ATP5MJ – ATP synthase F(0) complex subunit j, mitochondrial, Homo sapiens (entries 1 to 234 of 468)

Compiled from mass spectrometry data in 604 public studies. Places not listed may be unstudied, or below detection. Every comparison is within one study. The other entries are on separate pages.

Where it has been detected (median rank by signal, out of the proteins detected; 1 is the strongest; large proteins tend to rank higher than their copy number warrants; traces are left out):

- interventricular septum — rank 130 of 5400 (1 study)
- right atrial appendage — rank 280 of 3900 (1 study)
- cultured adipocytes — rank 380 of 6000 (1 study)
- BE(2)-C cells — rank 550 of 7400 (1 study)
- mobilized peripheral blood CD34+ cells — rank 600 of 8300 (1 study)
- HepaRG cells — rank 350 of 2400 (1 study)
- neurons — rank 570 of 5800 (1 study)
- leukemic stem/progenitor cells — rank 690 of 7800 (1 study)
- double-positive cells — rank 620 of 5800 (1 study)
- left atrium — rank 610 of 5300 (1 study)
- patient-derived tumoroids — rank 700 of 6600 (1 study)
- soleus muscle — rank 540 of 3600 (1 study)
- cerebellum — rank 590 of 3700 (3 studies, 490 to 2100)
- Merkel cell carcinoma xenograft tumor (Homo sapiens with Mus musculus) — rank 1000 of 11000 (1 study)
- kidney endothelial cells — rank 920 of 8500 (1 study)
- liver endothelial cells — rank 940 of 8400 (1 study)
- skeletal muscle — rank 500 of 2400 (11 studies, middle half 400 to 800)
- KM12SM cells — rank 860 of 6700 (1 study)
- brain endothelial cells — rank 970 of 8500 (1 study)
- nasal epithelium ALI culture (Homo sapiens with Severe acute respiratory syndrome coronavirus 2) — rank 710 of 4300 (1 study)
- lung endothelial cells — rank 1000 of 8500 (1 study)
- iPSC-derived midbrain dopaminergic neurons — rank 900 of 6800 (2 studies, 330 to 1500)
- temporal cortex — rank 800 of 5300 (1 study)
- LGG275 astrocytoma cells — rank 810 of 5300 (1 study)
- keratinocytes — rank 680 of 3700 (2 studies, 570 to 790)
- frontal cortex — rank 740 of 4100 (3 studies, 720 to 3400)
- nasal epithelium ALI culture — rank 760 of 4300 (1 study)
- AGS cells — rank 850 of 5300 (3 studies, 680 to 1800)
- blood outgrowth endothelial cells — rank 1100 of 8300 (1 study)
- endothelial colony forming cells — rank 1100 of 8300 (1 study)
- iPSC-derived microglia — rank 860 of 5000 (2 studies, 780 to 930)
- myocardium — rank 650 of 2800 (1 study)
- Huh7 cells (Homo sapiens with Poliovirus) — rank 510 of 1800 (1 study)
- ovarian tumor — rank 1100 of 7700 (2 studies, 540 to 1600)
- Huh7 cells (Homo sapiens with Dengue virus) — rank 520 of 1800 (1 study)
- T47D cells — rank 740 of 3600 (5 studies, 460 to 1300)
- 22Rv1 cells — rank 930 of 5600 (4 studies, 430 to 1600)
- cardiac endothelial cells — rank 1200 of 8400 (1 study)
- A549-ACE2 cells (Homo sapiens with Severe acute respiratory syndrome-related coronavirus) — rank 970 of 5700 (1 study)
- NCI-H2030 cells — rank 1000 of 6200 (1 study)
- telencephalic organoids — rank 1000 of 5900 (1 study)
- KM12C cells — rank 1100 of 6800 (1 study)
- Huh7 cells (Homo sapiens with Zika virus) — rank 570 of 1800 (1 study)
- right atrium — rank 980 of 5200 (2 studies, 690 to 1300)
- stratum corneum — rank 840 of 3500 (1 study)
- left ventricle — rank 1100 of 5600 (4 studies, 250 to 3700)
- prostate cancer cells — rank 1200 of 7100 (3 studies, 480 to 3000)
- cardiac organoids — rank 1000 of 5200 (2 studies, 450 to 1600)
- prostate cancer organoids — rank 1200 of 7100 (1 study)
- diffuse intrinsic pontine glioma cells — rank 740 of 2600 (1 study)
- hepatocyte spheroids — rank 800 of 3100 (1 study)
- sperm — rank 1000 of 5000 (3 studies, 1000 to 2500)
- skeletal muscle fibers — rank 620 of 1800 (3 studies, 520 to 1000)
- iPSC-derived endothelial cells — rank 1200 of 6700 (1 study)
- hESC-derived organoids — rank 1300 of 7200 (1 study)
- colorectal cancer organoids — rank 1200 of 6400 (1 study)
- SupT1 cells — rank 720 of 2300 (1 study)
- monocyte-derived macrophages — rank 1100 of 5700 (5 studies, 520 to 3300)
- Ramos cells — rank 1200 of 6600 (3 studies, 700 to 2000)
- trophectoderm-like cells — rank 1400 of 8600 (1 study)
- umbilical vein endothelial cells — rank 1200 of 5900 (3 studies, 840 to 3100)
- VCaP cells — rank 1300 of 6300 (2 studies, 950 to 1600)
- MEG-01 cells — rank 1400 of 7300 (2 studies, 820 to 1900)
- MCF10A cells — rank 1400 of 7300 (4 studies, 800 to 2800)
- kidney organoids — rank 1100 of 4200 (1 study)
- MCF-7 cells — rank 1300 of 6100 (14 studies, middle half 910 to 1500)
- intestinal organoid monolayers (Homo sapiens with microbial community) — rank 1300 of 6300 (1 study)
- HaCaT cells — rank 1500 of 7700 (2 studies, 990 to 2000)
- RD cells — rank 1500 of 7700 (2 studies, 1200 to 1800)
- microglia — rank 1400 of 7200 (1 study)
- lung — rank 1600 of 8800 (3 studies, 1000 to 6100)
- Huh7 cells — rank 1500 of 7200 (9 studies, middle half 1300 to 3800)
- iPSC-derived macrophages — rank 1500 of 7200 (2 studies, 850 to 2100)
- heart — rank 1100 of 4300 (2 studies, 260 to 2000)
- SK-MEL-2 cells — rank 1400 of 6600 (1 study)
- hepatocytes — rank 990 of 3000 (3 studies, 380 to 1100)
- iPSC-derived cardiomyocytes — rank 1000 of 3300 (5 studies, 820 to 1500)
- anterior lens capsule — rank 1400 of 5500 (1 study)
- articular chondrocytes — rank 1600 of 7200 (1 study)
- astrocytes (Homo sapiens with Human immunodeficiency virus 1 with Severe acute respiratory syndrome coronavirus 2) — rank 1400 of 5600 (1 study)
- HUVEC — rank 1600 of 7500 (4 studies, 820 to 1800)
- H441 cells — rank 1400 of 5500 (2 studies, 750 to 2100)
- NUGC-4 cells — rank 940 of 2300 (1 study)
- astrocytes (Homo sapiens with Severe acute respiratory syndrome coronavirus 2) — rank 1500 of 5600 (1 study)
- OCI-AML3 cells — rank 1300 of 4100 (1 study)
- heart left ventricle — rank 1000 of 2800 (4 studies, 600 to 1400)
- MV4-11 cells — rank 1700 of 6700 (3 studies, 1500 to 1900)
- primary hepatocytes — rank 1400 of 4900 (3 studies, 470 to 2800)
- white matter — rank 1500 of 5200 (2 studies, 1400 to 1600)
- pluripotent stem cells — rank 1500 of 5600 (1 study)
- astrocytes — rank 1500 of 5600 (1 study)
- RPE1 cells — rank 1500 of 5100 (2 studies, 1400 to 1500)
- HSMM-C3 cells — rank 1300 of 4100 (1 study)
- colon — rank 1500 of 5600 (2 studies, 1400 to 1700)
- brain organoids (Homo sapiens with Oropouche virus) — rank 1500 of 5200 (1 study)
- liver spheroids — rank 1300 of 3700 (2 studies, 700 to 1800)
- CD4+ CAR-T cells — rank 1500 of 5100 (1 study)
- kidney — rank 1200 of 3200 (3 studies, 790 to 1200)
- BT40 cells — rank 1400 of 4600 (1 study)
- thyroid gland — rank 1300 of 4000 (1 study)
- HepG2 cells — rank 1900 of 7400 (12 studies, middle half 1300 to 2400)
- HPAF-II cells — rank 950 of 1900 (1 study)
- skin fibroblasts — rank 1600 of 5700 (3 studies, 1500 to 3700)
- aortic endothelial cells — rank 1700 of 6100 (2 studies, 1100 to 2300)
- iPSC-derived neurons — rank 1800 of 6900 (5 studies, 1200 to 2600)
- LPS141 cells — rank 1800 of 6600 (1 study)
- MKN45 cells — rank 1100 of 2400 (1 study)
- Calu-3 cells (Homo sapiens with Severe acute respiratory syndrome coronavirus 2) — rank 1900 of 7400 (4 studies, 540 to 3900)
- type 1 skeletal muscle fibers — rank 960 of 1900 (1 study)
- osteoblasts — rank 1900 of 7100 (1 study)
- pericytes — rank 1800 of 6500 (1 study)
- kidney cortex — rank 1500 of 4600 (2 studies, 1200 to 1800)
- dermal lymphatic endothelial cells — rank 1500 of 4600 (1 study)
- HEK293 cells — rank 1900 of 7200 (15 studies, middle half 1300 to 2800)
- SNU-387 cells — rank 1800 of 6300 (2 studies, 880 to 2800)
- RH36 cells — rank 1500 of 4300 (1 study)
- HT-29 cells — rank 2100 of 8300 (4 studies, 1800 to 4400)
- SW1463 cells — rank 2200 of 8600 (1 study)
- A549-ACE2 cells — rank 1700 of 5400 (2 studies, 1500 to 1900)
- IMR-90 cells — rank 2000 of 7500 (1 study)
- NB1 cells — rank 2200 of 8300 (2 studies, 990 to 3300)
- pancreatic tumor — rank 2200 of 8200 (2 studies, 1300 to 3000)
- A549-ACE2 cells (Homo sapiens with Severe acute respiratory syndrome coronavirus 2) — rank 1800 of 5400 (2 studies, 1400 to 2100)
- amygdala — rank 1000 of 1700 (1 study)
- SK-HEP-1 cells — rank 1500 of 3600 (1 study)
- OVCAR-3 cells — rank 2200 of 8700 (2 studies, 2000 to 2500)
- hippocampus — rank 1600 of 4100 (2 studies, 1500 to 1700)
- cerebral organoids — rank 1900 of 6100 (6 studies, 1600 to 4700)
- blood platelets — rank 1600 of 4100 (1 study)
- A375 cells — rank 2000 of 6800 (7 studies, 1200 to 3700)
- AML blasts — rank 1900 of 5800 (2 studies, 1500 to 2200)
- A431 cells — rank 2000 of 6200 (2 studies, 680 to 3200)
- bone marrow mesenchymal stromal cells — rank 1700 of 4800 (2 studies, 850 to 2600)
- C3A cells — rank 1500 of 3400 (1 study)
- pericytes (Homo sapiens with Human immunodeficiency virus 1 with Severe acute respiratory syndrome coronavirus 2) — rank 2000 of 6500 (1 study)
- MelJuSo cells — rank 1800 of 5000 (2 studies, 1600 to 2000)
- PC-3 cells — rank 2000 of 6400 (5 studies, 600 to 2800)
- Panc-1 cells — rank 2300 of 7800 (3 studies, 1400 to 3000)
- RCC4 cells — rank 2000 of 6300 (1 study)
- induced pluripotent stem cells — rank 2300 of 7800 (7 studies, 1100 to 4700)
- Huh7 cells (Homo sapiens with SARS coronavirus) — rank 2100 of 6500 (1 study)
- SW620 cells — rank 2100 of 6800 (3 studies, 1200 to 5400)
- neural progenitor cells — rank 2200 of 7300 (3 studies, 660 to 4500)
- T-REx-293 cells — rank 2200 of 7100 (2 studies, 2000 to 2400)
- Calu-3 cells — rank 2300 of 7400 (2 studies, 930 to 3600)
- amniotic fluid cells — rank 1400 of 2700 (1 study)
- KM12L4a cells — rank 2000 of 5600 (1 study)
- mesangial cells — rank 2200 of 6800 (1 study)
- thoracic aorta — rank 2200 of 6800 (1 study)
- MO3.13 cells — rank 1100 of 1700 (1 study)
- placenta barrier model — rank 2200 of 7000 (1 study)
- OMM2.5 cells — rank 1600 of 3400 (1 study)
- nasal mucosa — rank 1700 of 4000 (1 study)
- EA.hy926 cells — rank 2400 of 7900 (2 studies, 1600 to 3200)
- pericytes (Homo sapiens with Severe acute respiratory syndrome coronavirus 2) — rank 2200 of 6500 (1 study)
- cardiac microtissue — rank 1600 of 3300 (1 study)
- colorectal tumor — rank 2100 of 6100 (3 studies, 1100 to 2200)
- glioblastoma cells — rank 2000 of 5400 (4 studies, 700 to 3900)
- K562 cells — rank 2300 of 7000 (9 studies, middle half 1200 to 3100)
- HL-60 cells — rank 2100 of 5600 (2 studies, 2000 to 2100)
- bone marrow mesenchymal stem cells — rank 2300 of 7100 (1 study)
- dermal fibroblasts — rank 2100 of 5700 (8 studies, middle half 1600 to 2800)
- amnion — rank 1300 of 2100 (1 study)
- SH-SY5Y cells — rank 2400 of 7300 (8 studies, middle half 1900 to 3200)
- THP-1 macrophages — rank 2000 of 5200 (6 studies, 910 to 4600)
- myotubes — rank 1400 of 2500 (1 study)
- liver metastasis — rank 2400 of 7000 (1 study)
- KGN cells — rank 1800 of 4100 (3 studies, 800 to 2300)
- U2OS cells — rank 2300 of 6700 (9 studies, middle half 2000 to 2800)
- HCT-15 cells — rank 2200 of 5900 (2 studies, 870 to 3500)
- HaCaT cells (Homo sapiens with Human alphaherpesvirus 1) — rank 2200 of 5800 (1 study)
- KM12 cells — rank 2100 of 5500 (2 studies, 1900 to 2300)
- HEK293T cells — rank 2400 of 7100 (15 studies, middle half 2300 to 3800)
- A2780 cells — rank 2500 of 7600 (2 studies, 1400 to 3600)
- WaGa cells (Homo sapiens with Merkel cell polyomavirus) — rank 1800 of 4000 (1 study)
- ascending colon — rank 1400 of 2300 (1 study)
- cerebral cortex — rank 2200 of 5500 (4 studies, 660 to 4200)
- liver — rank 2000 of 5000 (12 studies, middle half 1100 to 2400)
- premotor cortex — rank 1800 of 3700 (1 study)
- SKOV3-IP1 cells — rank 2300 of 6300 (1 study)
- osteosarcoma cells — rank 2500 of 7100 (1 study)
- foreskin fibroblasts — rank 1600 of 3000 (1 study)
- regulatory T cells — rank 1600 of 3100 (1 study)
- blood neutrophils — rank 1900 of 4100 (3 studies, 770 to 2900)
- THP-1 cells — rank 2300 of 6100 (7 studies, 730 to 2800)
- CD4+CCR6+ T cells — rank 2100 of 5000 (1 study)
- UM-UC-3 cells — rank 2200 of 5200 (1 study)
- HAP1 cells — rank 2600 of 7100 (8 studies, middle half 1500 to 3000)
- SK-N-BE(2) cells — rank 2400 of 6000 (1 study)
- proximal tubular epithelial cells — rank 2500 of 6400 (1 study)
- peripheral blood leukemia cells — rank 2300 of 5600 (3 studies, 1900 to 2400)
- Jurkat cells — rank 2600 of 6800 (5 studies, 1000 to 3600)
- synovial fibroblasts — rank 2400 of 6000 (1 study)
- glioblastoma stem cells — rank 1800 of 3400 (1 study)
- giant cell tumor of bone cells — rank 2600 of 7000 (1 study)
- CD34+ bone marrow cells — rank 2000 of 4100 (1 study)
- head and neck squamous cell carcinoma tumor — rank 3000 of 9200 (1 study)
- fibroblasts — rank 2400 of 5700 (4 studies, 1500 to 3400)
- MDA-MB-231 cells — rank 2200 of 4900 (10 studies, middle half 1700 to 2600)
- conventional CD4+ T cells — rank 1700 of 3000 (1 study)
- gastric cancer cell lines — rank 2700 of 7500 (1 study)
- HT-1080 cells — rank 2600 of 6600 (2 studies, 1100 to 4000)
- HCT116 cells — rank 2600 of 6700 (14 studies, middle half 1400 to 3400)
- A549 cells (Homo sapiens with Influenza A virus) — rank 2900 of 8600 (3 studies, 2800 to 5400)
- iPSC-derived astrocytes — rank 2600 of 6800 (4 studies, 1800 to 4100)
- H1299 cells — rank 2800 of 7500 (2 studies, 1900 to 3700)
- A673 cells — rank 2600 of 6300 (1 study)
- patient-derived glioblastoma cells — rank 2100 of 4100 (1 study)
- skin — rank 2400 of 5200 (1 study)
- induced neurons — rank 3100 of 8700 (2 studies, 2000 to 4100)
- paraganglioma — rank 1900 of 3500 (1 study)
- GAMG cells — rank 2700 of 6600 (1 study)
- OKF6/TERT1 cells — rank 2100 of 4100 (1 study)
- MUTZ-3 cells — rank 2100 of 4200 (1 study)
- KCNR cells — rank 3100 of 8700 (1 study)
- PSN1 cells — rank 3100 of 8900 (1 study)
- fibroblasts (Homo sapiens with Human betaherpesvirus 5) — rank 2800 of 6900 (1 study)
- colon goblet cells — rank 2800 of 6800 (1 study)
- cortical organoids — rank 2400 of 4900 (1 study)
- CD4+ T cells — rank 3000 of 7700 (2 studies, 710 to 5200)
- low-grade serous ovarian carcinoma cell lines — rank 2500 of 5500 (1 study)
- skeletal muscle myotubes — rank 2000 of 3600 (1 study)
- A549 cells — rank 2800 of 6700 (20 studies, middle half 1700 to 3900)
- SK-N-SH cells (Homo sapiens with Severe acute respiratory syndrome coronavirus 2) — rank 2400 of 4600 (1 study)
- VL-17A cells — rank 2700 of 6100 (1 study)
- N/TERT keratinocytes — rank 2400 of 4700 (1 study)
- stem cell-derived islets — rank 2400 of 4700 (1 study)
- hippocampal graft (Homo sapiens with Mus musculus) — rank 3100 of 7600 (1 study)
- GP2d cells — rank 2800 of 6200 (1 study)
- IMR-32 cells — rank 2000 of 3200 (1 study)
- AC16 cells — rank 2900 of 6500 (2 studies, 2100 to 3700)
- transplanted colon organoids — rank 2900 of 6700 (1 study)
- iPSC-derived midbrain progenitor cells — rank 2900 of 6700 (1 study)
- rectal cancer — rank 2300 of 4000 (1 study)